# Endogenous peptides in mouse hippocampus

Peptides present naturally in mouse hippocampus were extracted without enzymatic digestion and identified by mass spectrometry. Many brain peptides come from precursors that are cleaved in secretory vesicles to release active neuropeptides. The sample is part of a multi-organ survey used to build a reference for plasma peptides.

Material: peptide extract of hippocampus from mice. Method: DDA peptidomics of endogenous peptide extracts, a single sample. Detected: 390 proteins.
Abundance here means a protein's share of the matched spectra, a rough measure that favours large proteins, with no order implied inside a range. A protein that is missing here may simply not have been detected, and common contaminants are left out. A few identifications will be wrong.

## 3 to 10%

| symbol | description |
| --- | --- |
| Chgb | Secretogranin-1 |

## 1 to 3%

| symbol | description |
| --- | --- |
| Cck | Cholecystokinin |
| Pcsk1n | ProSAAS |
| Rps27a | Ubiquitin-ribosomal protein eS31 fusion protein |
| Scg2 | Secretogranin-2 |
| Tmsb4x | Thymosin beta-4 |
| Vgf | Neurosecretory protein VGF |

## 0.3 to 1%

| symbol | protein |
| --- | --- |
| Aldoa | Fructose-bisphosphate aldolase A |
| Arpc3 | Actin-related protein 2/3 complex subunit 3 |
| Atp5f1e | ATP synthase F(1) complex subunit epsilon, mitochondrial |
| Atp5pf | ATP synthase peripheral stalk subunit F6, mitochondrial |
| Atp5po | ATP synthase peripheral stalk subunit OSCP, mitochondrial |
| Calm1 | Calmodulin-1 |
| Cbln1 | Cerebellin-1 |
| Cbln4 | Cerebellin-4 |
| Chchd10 | Coiled-coil-helix-coiled-coil-helix domain containing 10 |
| Chga | Chromogranin-A |
| Ckb | Creatine kinase B-type |
| Cltb | Clathrin light chain B |
| Cltc | Clathrin heavy chain 1 |
| Cnp | 2',3'-cyclic-nucleotide 3'-phosphodiesterase |
| Cox5b | Cytochrome c oxidase subunit 5B, mitochondrial |
| Cox6a1 | Cytochrome c oxidase subunit 6A1, mitochondrial |
| Cox7c | Cytochrome c oxidase subunit 7C, mitochondrial |
| Cyc1 | Cytochrome c1, heme protein, mitochondrial |
| Cycs | Cytochrome c, somatic |
| Dnajc5 | DnaJ homolog subfamily C member 5 |
| Gapdh | Glyceraldehyde-3-phosphate dehydrogenase |
| Gls | Glutaminase kidney isoform, mitochondrial |
| Glul | Glutamine synthetase |
| Gstm1 | Glutathione S-transferase Mu 1 |
| H2ac4 | Histone H2A type 1-B |
| H2bc9 | Histone H2B type 1-H |
| Hba-a1 | Alpha globin 1 |
| Hbb-bs | Beta-globin |
| Hspe1 | 10 kDa heat shock protein, mitochondrial |
| Mbp | Myelin basic protein |
| Mdh2 | Malate dehydrogenase, mitochondrial |
| Ncan | Neurocan core protein |
| Ndufa4 | Cytochrome c oxidase subunit NDUFA4 |
| Ndufa6 | NADH dehydrogenase [ubiquinone] 1 alpha subcomplex subunit 6 |
| Nipsnap1 | Protein NipSnap homolog 1 |
| Nrgn | Neurogranin |
| Pcsk2 | Neuroendocrine convertase 2 |
| Pdyn | Proenkephalin-B |
| Penk | Proenkephalin-A |
| Pkm | Pyruvate kinase PKM |
| Pmch | Pro-MCH |
| Ptprn2 | Receptor-type tyrosine-protein phosphatase N2 |
| Rpl6 | Large ribosomal subunit protein eL6 |
| Scg3 | Secretogranin-3 |
| Serpine2 | Glia-derived nexin |
| Slc25a22 | Mitochondrial glutamate carrier 1 |
| Smdt1 | Essential MCU regulator, mitochondrial |
| Sst | Somatostatin |
| Tac1 | Protachykinin-1 |
| Tkt | Transketolase |
| Tmsb10 | Thymosin beta-10 |
| Vdac1 | Non-selective voltage-gated ion channel VDAC1 |
| Wdr7 | WD repeat-containing protein 7 |
| Ykt6 | Synaptobrevin homolog YKT6 |

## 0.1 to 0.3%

| symbol | protein |
| --- | --- |
| Acly | ATP-citrate synthase |
| Aco2 | Aconitate hydratase, mitochondrial |
| Adcyap1 | Pituitary adenylate cyclase-activating polypeptide |
| Ak4 | Adenylate kinase 4, mitochondrial |
| Akr1b10 | aldose reductase |
| Alad | Delta-aminolevulinic acid dehydratase |
| Amph | Amphiphysin |
| Ap3b2 | AP-3 complex subunit beta-2 |
| Aplp1 | Amyloid beta precursor like protein 1 |
| App | Amyloid-beta precursor protein |
| Arpc2 | Actin-related protein 2/3 complex subunit 2 |
| Atp5f1a | ATP synthase F(1) complex subunit alpha, mitochondrial |
| Atp5f1b | ATP synthase F(1) complex catalytic subunit beta, mitochondrial |
| Atp6v1g2 | V-type proton ATPase subunit G 2 |
| Atp6v1h | V-type proton ATPase subunit H |
| Avp | Vasopressin-neurophysin 2-copeptin |
| Basp1 | Brain acid soluble protein 1 |
| Bdh1 | D-beta-hydroxybutyrate dehydrogenase, mitochondrial |
| Bin1 | Myc box-dependent-interacting protein 1 |
| Btbd17 | BTB/POZ domain-containing protein 17 |
| Calr | Calreticulin |
| Camk2a | Calcium/calmodulin-dependent protein kinase type II subunit alpha |
| Cartpt | Cocaine- and amphetamine-regulated transcript protein |
| Caskin1 | Caskin-1 |
| Cbln2 | Cerebellin-2 |
| Cds2 | Phosphatidate cytidylyltransferase 2 |
| Cfl1 | Cofilin-1 |
| Clasp2 | CLIP-associating protein 2 |
| Cldn11 | Claudin-11 |
| Cox4i1 | Cytochrome c oxidase subunit 4 isoform 1, mitochondrial |
| Cox6b1 | Cytochrome c oxidase subunit 6B1 |
| Cox6c | Cytochrome c oxidase subunit 6C |
| Cox7a2 | Cytochrome c oxidase subunit 7A2, mitochondrial |
| Cox7b | Cytochrome c oxidase subunit 7B, mitochondrial |
| Cox8a | Cytochrome c oxidase subunit 8A, mitochondrial |
| Cplx1 | Complexin-1 |
| Cplx2 | Complexin-2 |
| Crh | Corticoliberin |
| Crmp1 | Dihydropyrimidinase-related protein 1 |
| Cs | Citrate synthase, mitochondrial |
| Csnk2b | Casein kinase II subunit beta |
| Cxxc1 | CXXC-type zinc finger protein 1 |
| Cyrib | CYFIP-related Rac1 interactor B |
| Dars1 | Aspartate--tRNA ligase, cytoplasmic |
| Dbi | Acyl-CoA-binding protein |
| Ddost | Dolichyl-diphosphooligosaccharide--protein glycosyltransferase 48 kDa subunit |
| Dpysl2 | Dihydropyrimidinase-related protein 2 |
| Dync1h1 | Cytoplasmic dynein 1 heavy chain 1 |
| Fga | Fibrinogen alpha chain |
| Fn3krp | Ketosamine-3-kinase |
| Ftl1 | Ferritin light chain 1 |
| G3bp1 | Ras GTPase-activating protein-binding protein 1 |
| Gdap1l1 | Ganglioside-induced differentiation-associated protein 1-like 1 |
| Gnb1 | Guanine nucleotide-binding protein G(I)/G(S)/G(T) subunit beta-1 |
| Gng5 | Guanine nucleotide-binding protein G(I)/G(S)/G(O) subunit gamma-5 |
| Gnpda2 | Glucosamine-6-phosphate deaminase 2 |
| Got2 | Aspartate aminotransferase, mitochondrial |
| Gpi | Glucose-6-phosphate isomerase |
| Grhpr | Glyoxylate reductase/hydroxypyruvate reductase |
| Grp | Gastrin-releasing peptide |
| Gstp1 | Glutathione S-transferase P 1 |
| H2ac20 | Histone H2A type 2-C |
| H2aj | Histone H2A.J |
| H4c1 | Histone H4 |
| Hadhb | Trifunctional enzyme subunit beta, mitochondrial |
| Hcrt | Hypocretin neuropeptide precursor |
| Hist2h2aa1 | Histone H2A type 2-A |
| Hmgb1 | High mobility group protein B1 |
| Hnrnpu | Heterogeneous nuclear ribonucleoprotein U |
| Hspd1 | 60 kDa heat shock protein, mitochondrial |
| Idh3g | Isocitrate dehydrogenase [NAD] subunit gamma 1, mitochondrial |
| Igfbp5 | Insulin-like growth factor-binding protein 5 |
| Immt | MICOS complex subunit Mic60 |
| Ldhb | L-lactate dehydrogenase B chain |
| Lgi1 | Leucine-rich glioma-inactivated protein 1 |
| Luzp2 | Leucine zipper protein 2 |
| Man2b1 | Lysosomal alpha-mannosidase |
| Maob | Amine oxidase [flavin-containing] B |
| Map4 | Microtubule-associated protein 4 |
| Mapt | Microtubule-associated protein tau |
| Mpc2 | Mitochondrial pyruvate carrier 2 |
| Naa30 | N-alpha-acetyltransferase 30 |
| Napa | Alpha-soluble NSF attachment protein |
| Napb | Beta-soluble NSF attachment protein |
| Napg | Gamma-soluble NSF attachment protein |
| Nckap1 | Nck-associated protein 1 |
| Ndufa12 | NADH dehydrogenase [ubiquinone] 1 alpha subcomplex subunit 12 |
| Ndufa9 | NADH dehydrogenase [ubiquinone] 1 alpha subcomplex subunit 9, mitochondrial |
| Ndufb1 | NADH dehydrogenase [ubiquinone] 1 beta subcomplex subunit 1 |
| Ndufs5 | NADH dehydrogenase [ubiquinone] iron-sulfur protein 5 |
| Ndufv3 | NADH dehydrogenase [ubiquinone] flavoprotein 3, mitochondrial |
| Nipsnap2 | Protein NipSnap homolog 2 |
| Nlgn3 | Neuroligin-3 |
| Npy | Pro-neuropeptide Y |
| Nsf | Vesicle-fusing ATPase |
| Ogdh | 2-oxoglutarate dehydrogenase complex component E1 |
| Ogdhl | 2-oxoglutarate dehydrogenase-like, mitochondrial |
| Pak3 | Serine/threonine-protein kinase PAK 3 |
| Pcmt1 | Protein-L-isoaspartate(D-aspartate) O-methyltransferase |
| Pcsk1 | Neuroendocrine convertase 1 |
| Pgam1 | Phosphoglycerate mutase 1 |
| Pgk1 | Phosphoglycerate kinase 1 |
| Pm20d2 | Xaa-Arg dipeptidase |
| Pnoc | Prepronociceptin |
| Pomc | Pro-opiomelanocortin |
| Ppp1cb | Serine/threonine-protein phosphatase PP1-beta catalytic subunit |
| Ppp1r9b | Neurabin-2 |
| Ppp3ca | Protein phosphatase 3 catalytic subunit alpha |
| Pter | N-acetyltaurine hydrolase |
| Ptprn | Receptor-type tyrosine-protein phosphatase-like N |
| Rab10 | Ras-related protein Rab-10 |
| Rasa1 | Ras GTPase-activating protein 1 |
| Rnps1 | RNA-binding protein with serine-rich domain 1 |
| Rpl10a | Large ribosomal subunit protein uL1 |
| Rpl13 | Large ribosomal subunit protein eL13 |
| Rpl13a | Large ribosomal subunit protein uL13 |
| Rpl19 | Large ribosomal subunit protein eL19 |
| Rpl27 | Large ribosomal subunit protein eL27 |
| Rpl31 | Large ribosomal subunit protein eL31 |
| Rpl38 | Large ribosomal subunit protein eL38 |
| Rps10 | Small ribosomal subunit protein eS10 |
| Rps18 | Small ribosomal subunit protein uS13 |
| Rps19 | Small ribosomal subunit protein eS19 |
| Rps2 | Small ribosomal subunit protein uS5 |
| Rps20 | Small ribosomal subunit protein uS10 |
| Rps3 | Small ribosomal subunit protein uS3 |
| Rtn1 | Reticulon-1 |
| Rtn3 | Reticulon-3 |
| Scg5 | Neuroendocrine protein 7B2 |
| Sec11c | Signal peptidase complex catalytic subunit SEC11C |
| Sirpa | Tyrosine-protein phosphatase non-receptor type substrate 1 |
| Slc17a7 | Vesicular glutamate transporter 1 |
| Slc25a11 | Mitochondrial 2-oxoglutarate/malate carrier protein |
| Snap25 | Synaptosomal-associated protein 25 |
| Snca | Alpha-synuclein |
| Sncb | Beta-synuclein |
| Snrpd2 | Small nuclear ribonucleoprotein Sm D2 |
| Spock1 | Testican-1 |
| Stxbp1 | Syntaxin-binding protein 1 |
| Suclg1 | Succinate--CoA ligase [ADP/GDP-forming] subunit alpha, mitochondrial |
| Sv2a | Synaptic vesicle glycoprotein 2A |
| Sv2b | Synaptic vesicle glycoprotein 2B |
| Syn2 | Synapsin-2 |
| Tagln3 | Transgelin-3 |
| Tcof1 | Treacle protein |
| Thumpd3 | tRNA (guanine(6)-N(2))-methyltransferase THUMP3 |
| Tmem126a | Transmembrane protein 126A |
| Tomm20 | Mitochondrial import receptor subunit TOM20 homolog |
| Tomm5 | Mitochondrial import receptor subunit TOM5 homolog |
| Tpi1 | Triosephosphate isomerase |
| Tpp1 | Tripeptidyl-peptidase 1 |
| Tppp | Tubulin polymerization-promoting protein |
| Trh | Pro-thyrotropin-releasing hormone |
| Tuba1b | Tubulin alpha-1B chain |
| Tubb5 | Tubulin beta-5 chain |
| Ube2o | (E3-independent) E2 ubiquitin-conjugating enzyme UBE2O |
| Ube2v2 | Ubiquitin-conjugating enzyme E2 variant 2 |
| Uqcr10 | Cytochrome b-c1 complex subunit 9 |
| Uqcr11 | Cytochrome b-c1 complex subunit 10 |
| Uqcrb | Cytochrome b-c1 complex subunit 7 |
| Uqcrc2 | Cytochrome b-c1 complex subunit 2, mitochondrial |
| Uqcrfs1 | Cytochrome b-c1 complex subunit Rieske, mitochondrial |
| Uqcrq | Cytochrome b-c1 complex subunit 8 |
| Vdac3 | Non-selective voltage-gated ion channel VDAC3 |
| Vim | Vimentin |
| Vip | VIP peptides |
| Wars2 | Tryptophan--tRNA ligase, mitochondrial |
| Ywhag | 14-3-3 protein gamma |
| Ywhaz | 14-3-3 protein zeta/delta |

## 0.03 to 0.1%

| symbol | protein |
| --- | --- |
| Abat | 4-aminobutyrate aminotransferase, mitochondrial |
| Acaa2 | 3-ketoacyl-CoA thiolase, mitochondrial |
| Acat1 | Acetyl-CoA acetyltransferase, mitochondrial |
| Acbd3 | Golgi resident protein GCP60 |
| Acer3 | Alkaline ceramidase 3 |
| Acta1 | Actin, alpha skeletal muscle |
| Afg1l | AFG1-like ATPase |
| Akr1b1 | Aldo-keto reductase family 1 member B1 |
| Aldh5a1 | Succinate-semialdehyde dehydrogenase, mitochondrial |
| Alg2 | Alpha-1,3/1,6-mannosyltransferase ALG2 |
| Alyref | THO complex subunit 4 |
| Ampd2 | AMP deaminase 2 |
| Anapc7 | Anaphase-promoting complex subunit 7 |
| Ankfy1 | Rabankyrin-5 |
| Ap2a2 | AP-2 complex subunit alpha-2 |
| Apoa2 | Apolipoprotein A-II |
| Arsa | Arylsulfatase A |
| Atox1 | Copper transport protein ATOX1 |
| Atp1a3 | Sodium/potassium-transporting ATPase subunit alpha-3 |
| Atp6v1e1 | V-type proton ATPase subunit E 1 |
| Aurkaip1 | Small ribosomal subunit protein mS38 |
| Bzw1 | eIF5-mimic protein 2 |
| C1qtnf5 | Complement C1q tumor necrosis factor-related protein 5 |
| C2cd2l | Phospholipid transfer protein C2CD2L |
| Ca2 | Carbonic anhydrase 2 |
| Cd200 | OX-2 membrane glycoprotein |
| Cd99l2 | CD99 antigen-like protein 2 |
| Coq6 | Ubiquinone biosynthesis monooxygenase COQ6, mitochondrial |
| Cpd | Carboxypeptidase D |
| Cpt1a | Carnitine O-palmitoyltransferase 1, liver isoform |
| Crip1 | Cysteine-rich protein 1 |
| Crip2 | Cysteine-rich protein 2 |
| Csnk1e | Casein kinase I isoform epsilon |
| Cst3 | Cystatin-C |
| Ctsd | Cathepsin D |
| Dek | Protein DEK |
| Dhrs1 | Dehydrogenase/reductase SDR family member 1 |
| Dlst | Dihydrolipoyllysine-residue succinyltransferase component of 2-oxoglutarate dehydrogenase complex, mitochondrial |
| Dnajb11 | DnaJ homolog subfamily B member 11 |
| Dnm1 | Dynamin-1 |
| Dnmt1 | DNA (cytosine-5)-methyltransferase 1 |
| Dpysl3 | Dihydropyrimidinase-related protein 3 |
| Dynll2 | Dynein light chain 2, cytoplasmic |
| Ecsit | Evolutionarily conserved signaling intermediate in Toll pathway, mitochondrial |
| Eif4h | Eukaryotic translation initiation factor 4H |
| Eno1 | Alpha-enolase |
| Ensa | Alpha-endosulfine |
| Eny2 | Transcription and mRNA export factor ENY2 |
| Erp29 | Endoplasmic reticulum resident protein 29 |
| Ezr | Ezrin |
| Fabp3 | Fatty acid-binding protein, heart |
| Fbxo9 | F-box only protein 9 |
| Galnt16 | Polypeptide N-acetylgalactosaminyltransferase 16 |
| Gatd3 | Glutamine amidotransferase-like class 1 domain-containing protein 3, mitochondrial |
| Gldc | Glycine dehydrogenase (decarboxylating), mitochondrial |
| Glod4 | Glyoxalase domain-containing protein 4 |
| Glud1 | Glutamate dehydrogenase 1, mitochondrial |
| Gna11 | Guanine nucleotide-binding protein subunit alpha-11 |
| Gnao1 | Guanine nucleotide-binding protein G(o) subunit alpha |
| Gng2 | Guanine nucleotide-binding protein G(I)/G(S)/G(O) subunit gamma-2 |
| Guk1 | Guanylate kinase |
| H2ac15 | Histone H2A type 1-K |
| H2ax | Histone H2AX |
| Hadh | Hydroxyacyl-coenzyme A dehydrogenase, mitochondrial |
| Haghl | Hydroxyacylglutathione hydrolase-like protein |
| Hexb | Beta-hexosaminidase subunit beta |
| Hk1 | Hexokinase-1 |
| Hnrnpa1 | Heterogeneous nuclear ribonucleoprotein A1 |
| Hnrnpl | Heterogeneous nuclear ribonucleoprotein L |
| Hnrnpul2 | Heterogeneous nuclear ribonucleoprotein U-like protein 2 |
| Hsd17b4 | Peroxisomal multifunctional enzyme type 2 |
| Hsp90b1 | Endoplasmin |
| Itgb1 | Integrin beta-1 |
| Itpr1 | Inositol 1,4,5-trisphosphate-gated calcium channel ITPR1 |
| Ldha | L-lactate dehydrogenase A chain |
| Letmd1 | LETM1 domain-containing protein 1 |
| Lrrc7 | Leucine-rich repeat-containing protein 7 |
| Lyrm2 | LYR motif-containing protein 2 |
| Lyrm4 | LYR motif-containing protein 4 |
| Man2b2 | Epididymis-specific alpha-mannosidase |
| Mapk1ip1 | MAPK-interacting and spindle-stabilizing protein |
| Mfn2 | Mitofusin-2 |
| Mgp | Matrix Gla protein |
| Micos13 | MICOS complex subunit MIC13 |
| Mif | Macrophage migration inhibitory factor |
| Mllt11 | Protein AF1q |
| Mog | Myelin-oligodendrocyte glycoprotein |
| Mpc1 | Mitochondrial pyruvate carrier 1 |
| Mrc1 | Macrophage mannose receptor 1 |
| Mrpl27 | Large ribosomal subunit protein bL27m |
| Mtarc2 | Mitochondrial amidoxime reducing component 2 |
| Mtnd4 | NADH-ubiquinone oxidoreductase chain 4 |
| Mtpap | Poly(A) RNA polymerase, mitochondrial |
| Ndufa11 | NADH dehydrogenase [ubiquinone] 1 alpha subcomplex subunit 11 |
| Ndufb6 | NADH dehydrogenase [ubiquinone] 1 beta subcomplex subunit 6 |
| Ndufb8 | NADH dehydrogenase [ubiquinone] 1 beta subcomplex subunit 8, mitochondrial |
| Ndufs7 | NADH dehydrogenase [ubiquinone] iron-sulfur protein 7, mitochondrial |
| Nefl | Neurofilament light polypeptide |
| Nfu1 | NFU1 iron-sulfur cluster scaffold homolog, mitochondrial |
| Nme1 | Nucleoside diphosphate kinase A |
| Nol3 | Nucleolar protein 3 |
| Nptxr | Neuronal pentraxin receptor |
| Nrbp2 | Nuclear receptor-binding protein 2 |
| Nrcam | Neuronal cell adhesion molecule |
| Nt5c | 5'(3')-deoxyribonucleotidase, cytosolic type |
| Nts | Neurotensin/neuromedin N |
| Oxct1 | Succinyl-CoA:3-ketoacid coenzyme A transferase 1, mitochondrial |
| Pafah1b3 | Platelet-activating factor acetylhydrolase IB subunit alpha1 |
| Pdia5 | Protein disulfide-isomerase A5 |
| Pfkm | ATP-dependent 6-phosphofructokinase, muscle type |
| Pisd | Phosphatidylserine decarboxylase proenzyme, mitochondrial |
| Pld3 | 5'-3' exonuclease PLD3 |
| Poldip3 | Polymerase delta-interacting protein 3 |
| Ppa2 | Inorganic pyrophosphatase 2, mitochondrial |
| Ppp1r7 | Protein phosphatase 1 regulatory subunit 7 |
| Ppt1 | Palmitoyl-protein thioesterase 1 |
| Prdx1 | Peroxiredoxin-1 |
| Prkcg | Protein kinase C gamma type |
| Prnp | Major prion protein |
| Prrt2 | Proline-rich transmembrane protein 2 |
| Psmd7 | 26S proteasome non-ATPase regulatory subunit 7 |
| Pten | Phosphatidylinositol 3,4,5-trisphosphate 3-phosphatase and dual-specificity protein phosphatase PTEN |
| Ptp4a1 | Protein tyrosine phosphatase type IVA 1 |
| Pura | Transcriptional activator protein Pur-alpha |
| Rab21 | Ras-related protein Rab-21 |
| Rab6a | Ras-related protein Rab-6A |
| Rap1a | Ras-related protein Rap-1A |
| Rin1 | Ras and Rab interactor 1 |
| Rpl15 | Large ribosomal subunit protein eL15 |
| Rpl30 | Large ribosomal subunit protein eL30 |
| Rpl37a | Large ribosomal subunit protein eL43 |
| Rpl7a | Large ribosomal subunit protein eL8 |
| Rps11 | Small ribosomal subunit protein uS17 |
| Rps13 | Small ribosomal subunit protein uS15 |
| Rps24 | Small ribosomal subunit protein eS24 |
| Rps25 | Small ribosomal subunit protein eS25 |
| Rps28 | Small ribosomal subunit protein eS28 |
| Rps29 | Small ribosomal subunit protein uS14 |
| Rraga | Ras-related GTP-binding protein A |
| Scamp1 | Secretory carrier-associated membrane protein 1 |
| Sidt1 | SID1 transmembrane family member 1 |
| Slc1a2 | Excitatory amino acid transporter 2 |
| Slc25a51 | Mitochondrial nicotinamide adenine dinucleotide transporter SLC25A51 |
| Slc32a1 | Vesicular inhibitory amino acid transporter |
| Slc7a11 | Cystine/glutamate transporter |
| Slirp | SRA stem-loop-interacting RNA-binding protein, mitochondrial |
| Snap91 | Clathrin coat assembly protein AP180 |
| Stmn1 | Stathmin |
| Syn1 | Synapsin-1 |
| Syp | Synaptophysin |
| Tax1bp3 | Tax1-binding protein 3 |
| Tceal3 | Transcription elongation factor A protein-like 3 |
| Tmed7 | Transmembrane emp24 domain-containing protein 7 |
| Ube2d3 | Ubiquitin-conjugating enzyme E2 D3 |
| Uchl1 | Ubiquitin carboxyl-terminal hydrolase isozyme L1 |
| Uqcrh | Cytochrome b-c1 complex subunit 6, mitochondrial |
| Usf1 | Upstream stimulatory factor 1 |
| Vamp3 | Vesicle-associated membrane protein 3 |
| Vdac2 | Non-selective voltage-gated ion channel VDAC2 |
| Ywhae | 14-3-3 protein epsilon |

Secretogranins, Vgf, ProSAAS and cholecystokinin lead the list. Other neuropeptide precursors, such as somatostatin, Npy, protachykinin-1 and prodynorphin, fit hippocampal interneurons and mossy fibres. Neurogranin, a postsynaptic protein of forebrain neurons, is also present.